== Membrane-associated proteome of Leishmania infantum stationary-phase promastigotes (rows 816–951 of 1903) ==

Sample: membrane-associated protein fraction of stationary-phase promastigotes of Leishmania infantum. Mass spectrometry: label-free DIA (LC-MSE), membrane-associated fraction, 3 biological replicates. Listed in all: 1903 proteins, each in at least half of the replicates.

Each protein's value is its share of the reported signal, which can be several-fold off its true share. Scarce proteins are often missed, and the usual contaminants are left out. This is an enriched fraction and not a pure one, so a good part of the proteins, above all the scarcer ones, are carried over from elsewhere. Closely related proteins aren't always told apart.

{"rank": 816, "symbol": "LinJ.25.0540", "protein name": "ABC transporter, mitochondrial, putative", "share (ppm)": 230}
{"rank": 817, "symbol": "LmxM.27.0670", "protein name": "amino acid permease, putative", "share (ppm)": 230}
{"rank": 818, "symbol": "LmxM.31.1850", "protein name": "Chaperonin HSP60, mitochondrial", "share (ppm)": 230}
{"rank": 819, "symbol": "LmxM.29.3310", "protein name": "MORN repeat-containing protein 1", "share (ppm)": 230}
{"rank": 820, "symbol": "LmxM.29.2630", "protein name": "replication factor C, subunit 2, putative", "share (ppm)": 230}
{"rank": 821, "symbol": "LinJ.26.0790", "protein name": "aspartate--ammonia ligase, putative", "share (ppm)": 230}
{"rank": 822, "symbol": "LmxM.08_29.2280", "protein name": "acyltransferase, putative", "share (ppm)": 230}
{"rank": 823, "symbol": "LmxM.19.1350", "protein name": "phosphatidic acid phosphatase protein-like protein", "share (ppm)": 230}
{"rank": 824, "symbol": "LinJ.12.0100", "protein name": "ornithine decarboxylase, putative", "share (ppm)": 230}
{"rank": 825, "symbol": "LmxM.34.4340", "protein name": "hypothetical protein, conserved", "share (ppm)": 220}
{"rank": 826, "symbol": "LmxM.36.0070", "protein name": "stress-inducible protein STI1 homolog", "share (ppm)": 220}
{"rank": 827, "symbol": "LmxM.33.1330", "protein name": "BCS1 N terminal/ATPase family associated with various cellular activities (AAA), putative", "share (ppm)": 220}
{"rank": 828, "symbol": "LmxM.32.1140", "protein name": "hypothetical protein, conserved", "share (ppm)": 220}
{"rank": 829, "symbol": "LmxM.09.1510", "protein name": "hypothetical protein, conserved", "share (ppm)": 220}
{"rank": 830, "symbol": "LinJ.28.3060", "protein name": "heat-shock protein hsp70, putative", "share (ppm)": 220}
{"rank": 831, "symbol": "LmxM.36.0060", "protein name": "L-ribulokinase, putative", "share (ppm)": 220}
{"rank": 832, "symbol": "LmxM.26.0660", "protein name": "protein disulfide isomerase, putative", "share (ppm)": 220}
{"rank": 833, "symbol": "LmxM.08_29.2190", "protein name": "hypothetical protein, conserved", "share (ppm)": 220}
{"rank": 834, "symbol": "LmxM.16.1460", "protein name": "kinesin, putative", "share (ppm)": 220}
{"rank": 835, "symbol": "LmxM.34.1770", "protein name": "hypothetical protein, conserved", "share (ppm)": 220}
{"rank": 836, "symbol": "LinJ.36.2640", "protein name": "Nucleoporin NUP96", "share (ppm)": 220}
{"rank": 837, "symbol": "LmxM.07.1090", "protein name": "fatty acid desaturase, putative", "share (ppm)": 220}
{"rank": 838, "symbol": "LmxM.28.2420", "protein name": "2-oxoglutarate dehydrogenase, E2 component, dihydrolipoamide succinyltransferase, putative", "share (ppm)": 220}
{"rank": 839, "symbol": "LinJ.21.1840", "protein name": "Present in the outer mitochondrial membrane proteome 19", "share (ppm)": 220}
{"rank": 840, "symbol": "LmxM.19.1120", "protein name": "proteasome regulatory non-ATP-ase subunit 9, putative", "share (ppm)": 220}
{"rank": 841, "symbol": "LmxM.29.0805", "protein name": "hypothetical protein, conserved", "share (ppm)": 220}
{"rank": 842, "symbol": "LinJ.18.1340", "protein name": "hypothetical protein, conserved", "share (ppm)": 220}
{"rank": 843, "symbol": "LmxM.32.3270", "protein name": "fatty acid desaturase, putative", "share (ppm)": 220}
{"rank": 844, "symbol": "LinJ.36.1390", "protein name": "N-acetyltransferase subunit Nat1, putative", "share (ppm)": 220}
{"rank": 845, "symbol": "LmxM.28.0710", "protein name": "SNARE associated Golgi protein, putative", "share (ppm)": 220}
{"rank": 846, "symbol": "LmxM.16.0400", "protein name": "hypothetical protein, conserved", "share (ppm)": 220}
{"rank": 847, "symbol": "LinJ.29.2660", "protein name": "RNA polymerase-associated protein CTR9, putative", "share (ppm)": 220}
{"rank": 848, "symbol": "LmxM.32.2550", "protein name": "isocitrate dehydrogenase, putative", "share (ppm)": 220}
{"rank": 849, "symbol": "LmxM.18.0090", "protein name": "alpha glucosidase II subunit, putative", "share (ppm)": 220}
{"rank": 850, "symbol": "LmxM.34.0020", "protein name": "pyruvate kinase", "share (ppm)": 220}
{"rank": 851, "symbol": "LinJ.34.3700", "protein name": "hypothetical protein, conserved", "share (ppm)": 220}
{"rank": 852, "symbol": "LmxM.27.1020", "protein name": "hypothetical protein, conserved", "share (ppm)": 210}
{"rank": 853, "symbol": "LmxM.27.0160", "protein name": "SET domain containing protein, putative", "share (ppm)": 210}
{"rank": 854, "symbol": "LmxM.36.3100", "protein name": "ATP synthase, putative", "share (ppm)": 210}
{"rank": 855, "symbol": "LmxM.14.1050", "protein name": "COQ9, putative", "share (ppm)": 210}
{"rank": 856, "symbol": "LmxM.36.5360", "protein name": "ubiquinone biosynthesis methyltransferase, putative", "share (ppm)": 210}
{"rank": 857, "symbol": "LmxM.13.1580", "protein name": "ubiquitin-conjugating enzyme, putative", "share (ppm)": 210}
{"rank": 858, "symbol": "LmxM.04.0850", "protein name": "serine peptidase, Clan S-, family S54, putative", "share (ppm)": 210}
{"rank": 859, "symbol": "LmxM.30.3150", "protein name": "hypothetical protein, conserved", "share (ppm)": 210}
{"rank": 860, "symbol": "LmxM.36.2510", "protein name": "Nucleoporin NUP96", "share (ppm)": 210}
{"rank": 861, "symbol": "LmxM.28.1110", "protein name": "WD domain, G-beta repeat, putative", "share (ppm)": 210}
{"rank": 862, "symbol": "LmxM.24.1640", "protein name": "Male sterility protein, putative", "share (ppm)": 210}
{"rank": 863, "symbol": "LmxM.24.0640", "protein name": "Kinesin-13 3, putative", "share (ppm)": 210}
{"rank": 864, "symbol": "LmxM.36.4450", "protein name": "mitochondrial intermediate peptidase, putative", "share (ppm)": 210}
{"rank": 865, "symbol": "LmxM.25.1620", "protein name": "hypothetical protein, conserved", "share (ppm)": 210}
{"rank": 866, "symbol": "LmxM.32.0080", "protein name": "hypothetical protein, conserved", "share (ppm)": 210}
{"rank": 867, "symbol": "LmxM.34.2120", "protein name": "R-SNARE protein, putative", "share (ppm)": 210}
{"rank": 868, "symbol": "LmxM.08_29.2160", "protein name": "rab-GDP dissociation inhibitor, putative", "share (ppm)": 210}
{"rank": 869, "symbol": "LmxM.03.0250", "protein name": "ribosomal protein L38, putative", "share (ppm)": 210}
{"rank": 870, "symbol": "LinJ.36.2230", "protein name": "chaperone protein DnaJ, putative", "share (ppm)": 210}
{"rank": 871, "symbol": "LmxM.11.0790", "protein name": "hypothetical protein, conserved", "share (ppm)": 210}
{"rank": 872, "symbol": "LmxM.34.0190", "protein name": "NLI interacting factor-like phosphatase, putative", "share (ppm)": 210}
{"rank": 873, "symbol": "LmxM.15.1480", "protein name": "cAMP specific phosphodiesterase, putative", "share (ppm)": 210}
{"rank": 874, "symbol": "LmxM.16.1360", "protein name": "amidase, putative", "share (ppm)": 210}
{"rank": 875, "symbol": "LinJ.28.2320", "protein name": "Mitochondrial import receptor subunit ATOM69, putative", "share (ppm)": 210}
{"rank": 876, "symbol": "LmxM.28.2200", "protein name": "Mannosyl oligosaccharide glucosidase, putative", "share (ppm)": 210}
{"rank": 877, "symbol": "LinJ.35.2240", "protein name": "RNA-binding protein, putative", "share (ppm)": 210}
{"rank": 878, "symbol": "LmxM.32.1270", "protein name": "hypothetical protein, conserved", "share (ppm)": 210}
{"rank": 879, "symbol": "LmxM.33.0380", "protein name": "hypothetical protein, unknown function", "share (ppm)": 210}
{"rank": 880, "symbol": "LmxM.34.1670", "protein name": "60S ribosomal protein L26, putative", "share (ppm)": 210}
{"rank": 881, "symbol": "LinJ.31.3160", "protein name": "hypothetical protein, conserved", "share (ppm)": 210}
{"rank": 882, "symbol": "LmxM.33.2650", "protein name": "Domain of unknown function DUF21, putative", "share (ppm)": 200}
{"rank": 883, "symbol": "LmxM.23.1190", "protein name": "hypothetical protein, conserved", "share (ppm)": 200}
{"rank": 884, "symbol": "LinJ.21.0550", "protein name": "DnaJ protein, putative", "share (ppm)": 200}
{"rank": 885, "symbol": "LmxM.31.1750", "protein name": "pumilio/PUF RNA binding protein 7, putative", "share (ppm)": 200}
{"rank": 886, "symbol": "LinJ.30.0120", "protein name": "alkyldihydroxyacetonephosphate synthase", "share (ppm)": 200}
{"rank": 887, "symbol": "LinJ.25.2260", "protein name": "hypothetical protein, conserved", "share (ppm)": 200}
{"rank": 888, "symbol": "LinJ.25.0780", "protein name": "protein phosphatase, putative", "share (ppm)": 200}
{"rank": 889, "symbol": "LmxM.22.0260", "protein name": "translocon-associated protein (TRAP), alpha subunit, putative", "share (ppm)": 200}
{"rank": 890, "symbol": "LmxM.18.0330", "protein name": "DnaJ domain containing protein, putative", "share (ppm)": 200}
{"rank": 891, "symbol": "LmxM.03.0200", "protein name": "delta-1-pyrroline-5-carboxylate dehydrogenase, putative", "share (ppm)": 200}
{"rank": 892, "symbol": "LinJ.34.2370", "protein name": "Coiled-coil and C2 domain-containing protein", "share (ppm)": 200}
{"rank": 893, "symbol": "LmxM.31.0090", "protein name": "hypothetical protein, conserved", "share (ppm)": 200}
{"rank": 894, "symbol": "LinJ.21.1740", "protein name": "hypothetical protein, conserved", "share (ppm)": 200}
{"rank": 895, "symbol": "LinJ.15.1320", "protein name": "ubiquitin hydrolase, putative", "share (ppm)": 200}
{"rank": 896, "symbol": "LinJ.23.0020", "protein name": "hypothetical protein, conserved", "share (ppm)": 200}
{"rank": 897, "symbol": "LmxM.08_29.0270", "protein name": "hypothetical protein", "share (ppm)": 200}
{"rank": 898, "symbol": "LmxM.08_29.0510", "protein name": "cofilin-like protein", "share (ppm)": 200}
{"rank": 899, "symbol": "LmxM.07.0670", "protein name": "Qa-SNARE protein, putative", "share (ppm)": 200}
{"rank": 900, "symbol": "LmxM.15.0050", "protein name": "cytochrome-b5 reductase, putative", "share (ppm)": 200}
{"rank": 901, "symbol": "LmxM.16.0260", "protein name": "Ankyrin repeats (many copies)/Alpha/beta hydrolase family, putative", "share (ppm)": 200}
{"rank": 902, "symbol": "LmxM.17.0130", "protein name": "hypothetical protein, unknown function", "share (ppm)": 200}
{"rank": 903, "symbol": "LmxM.36.1520", "protein name": "Serine/threonine-protein kinase NEK17, putative", "share (ppm)": 200}
{"rank": 904, "symbol": "LmxM.30.1130", "protein name": "amidohydrolase, putative", "share (ppm)": 200}
{"rank": 905, "symbol": "LmxM.29.2800", "protein name": "hypothetical protein, conserved", "share (ppm)": 200}
{"rank": 906, "symbol": "LmxM.19.0300", "protein name": "RNA binding protein, putative", "share (ppm)": 200}
{"rank": 907, "symbol": "LinJ.08.0380", "protein name": "hypothetical protein, conserved", "share (ppm)": 200}
{"rank": 908, "symbol": "LmxM.01.0640", "protein name": "HSP70-like protein", "share (ppm)": 200}
{"rank": 909, "symbol": "LinJ.36.4210", "protein name": "hypothetical protein, conserved", "share (ppm)": 200}
{"rank": 910, "symbol": "LinJ.34.2280", "protein name": "hypothetical protein, conserved", "share (ppm)": 200}
{"rank": 911, "symbol": "LmxM.13.0670", "protein name": "mannose-specific lectin, putative", "share (ppm)": 190}
{"rank": 912, "symbol": "LmxM.11.0140", "protein name": "hypothetical protein, conserved", "share (ppm)": 190}
{"rank": 913, "symbol": "LmxM.36.3750", "protein name": "40S ribosomal protein S27-1, putative", "share (ppm)": 190}
{"rank": 914, "symbol": "LmxM.21.1830", "protein name": "proteasome subunit alpha type-5, putative", "share (ppm)": 190}
{"rank": 915, "symbol": "LmxM.31.3040", "protein name": "protein phosphatase 2A catalytic subunit, putative", "share (ppm)": 190}
{"rank": 916, "symbol": "LmxM.33.4310", "protein name": "coatomer alpha subunit, putative", "share (ppm)": 190}
{"rank": 917, "symbol": "LmxM.36.6730", "protein name": "hypothetical protein, conserved", "share (ppm)": 190}
{"rank": 918, "symbol": "LmxM.09.0770", "protein name": "oligopeptidase b", "share (ppm)": 190}
{"rank": 919, "symbol": "LmxM.20.1110", "protein name": "hypothetical protein, conserved", "share (ppm)": 190}
{"rank": 920, "symbol": "LinJ.35.2760", "protein name": "QA-SNARE protein putative", "share (ppm)": 190}
{"rank": 921, "symbol": "LmxM.12.0660", "protein name": "ser/thr protein phosphatase, putative", "share (ppm)": 190}
{"rank": 922, "symbol": "LmxM.21.0550", "protein name": "dihydrolipoamide acetyltransferase precursorlike protein", "share (ppm)": 190}
{"rank": 923, "symbol": "LmxM.33.0540", "protein name": "Gamma-soluble NSF attachment protein (SNAP-gamma) (N-ethylmaleimide-sensitive factor attachment protein, gamma), putative", "share (ppm)": 190}
{"rank": 924, "symbol": "LmxM.30.0110", "protein name": "intergrin alpha chain protein, putative", "share (ppm)": 190}
{"rank": 925, "symbol": "LmxM.14.0030", "protein name": "hypothetical protein, conserved", "share (ppm)": 190}
{"rank": 926, "symbol": "LinJ.25.1850", "protein name": "3-oxo-5-alpha-steroid 4-dehydrogenase, putative", "share (ppm)": 190}
{"rank": 927, "symbol": "LinJ.25.2520", "protein name": "hypothetical protein, conserved", "share (ppm)": 190}
{"rank": 928, "symbol": "LmxM.33.0410", "protein name": "hypothetical protein, conserved", "share (ppm)": 190}
{"rank": 929, "symbol": "LmxM.32.2530", "protein name": "NUC173 domain containing protein, putative", "share (ppm)": 190}
{"rank": 930, "symbol": "LinJ.26.0630", "protein name": "protein disulfide isomerase, putative", "share (ppm)": 190}
{"rank": 931, "symbol": "LmxM.13.0880", "protein name": "hypothetical protein, conserved", "share (ppm)": 190}
{"rank": 932, "symbol": "LmxM.21.1340", "protein name": "ATP synthase, putative", "share (ppm)": 190}
{"rank": 933, "symbol": "LmxM.33.3060", "protein name": "mitochondrial carrier protein-like protein", "share (ppm)": 190}
{"rank": 934, "symbol": "LmxM.14.0190", "protein name": "Thioredoxin-like, putative", "share (ppm)": 190}
{"rank": 935, "symbol": "LmxM.26.1850", "protein name": "Engulfment and cell motility domain-containing protein", "share (ppm)": 190}
{"rank": 936, "symbol": "LmxM.27.1060", "protein name": "cysteine desulfurase, putative", "share (ppm)": 190}
{"rank": 937, "symbol": "LmxM.15.1000", "protein name": "60S ribosomal protein L6, putative", "share (ppm)": 190}
{"rank": 938, "symbol": "LmxM.05.0890", "protein name": "CPSF A subunit region, putative", "share (ppm)": 190}
{"rank": 939, "symbol": "LmxM.33.3220", "protein name": "aminophospholipid translocase, putative", "share (ppm)": 190}
{"rank": 940, "symbol": "LmxM.30.2740", "protein name": "Endoplasmic Reticulum-Golgi Intermediate Compartment (ERGIC)/Endoplasmic reticulum vesicle transporter, putative", "share (ppm)": 190}
{"rank": 941, "symbol": "LmxM.34.3080", "protein name": "glycerol kinase, glycosomal, putative", "share (ppm)": 190}
{"rank": 942, "symbol": "LmxM.13.0140", "protein name": "hypothetical protein, conserved", "share (ppm)": 190}
{"rank": 943, "symbol": "LinJ.30.0150", "protein name": "Leucine-rich repeat, ribonuclease inhibitor subtype domain-containing protein", "share (ppm)": 190}
{"rank": 944, "symbol": "LmxM.29.0650", "protein name": "hypothetical protein, conserved", "share (ppm)": 190}
{"rank": 945, "symbol": "LmxM.08.0150", "protein name": "GPI-GlcNAc transferase complex, PIG-H component, putative", "share (ppm)": 190}
{"rank": 946, "symbol": "LmxM.31.2500", "protein name": "hypothetical protein, conserved", "share (ppm)": 180}
{"rank": 947, "symbol": "LinJ.36.4750", "protein name": "ABC1 protein, putative", "share (ppm)": 180}
{"rank": 948, "symbol": "LmxM.33.0710", "protein name": "hypothetical protein, conserved", "share (ppm)": 180}
{"rank": 949, "symbol": "LmxM.26.2270", "protein name": "hypothetical protein, conserved", "share (ppm)": 180}
{"rank": 950, "symbol": "LmxM.33.4160", "protein name": "dynein heavy chain, putative", "share (ppm)": 180}
{"rank": 951, "symbol": "LmxM.32.2430", "protein name": "hypothetical protein, conserved", "share (ppm)": 180}